== Glucose-1-phosphate adenylyltransferase (LOC100814910), Glycine max ==

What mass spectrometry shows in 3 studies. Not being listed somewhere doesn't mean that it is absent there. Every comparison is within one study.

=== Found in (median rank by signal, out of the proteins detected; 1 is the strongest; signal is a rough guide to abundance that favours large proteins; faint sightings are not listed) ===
root: rank 1900 of 5500 (1 study)
radicle: rank 1500 of 3100 (1 study)
leaf: rank 4900 of 7200 (1 study)